Title: dgt2 Augmin complex subunit dgt2 in Drosophila melanogaster

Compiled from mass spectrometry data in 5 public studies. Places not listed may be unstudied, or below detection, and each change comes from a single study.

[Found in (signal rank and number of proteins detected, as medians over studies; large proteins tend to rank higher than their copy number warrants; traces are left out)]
prepupa	no. 530 of 6900 (1 study)
S2 cells	no. 680 of 1400 (1 study)
S2 cells (Drosophila melanogaster with Cricket paralysis virus)	no. 740 of 1400 (1 study)
preblastoderm embryo extract	no. 1000 of 2500 (1 study)
S2R+ cells	no. 2200 of 4200 (1 study)

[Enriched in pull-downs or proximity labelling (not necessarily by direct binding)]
dSTING-MiniTurbo pull-down vs EGFP control [streptavidin pull-downs of biotinylated proteins from Drosophila S2 cells]: 28x (n=6)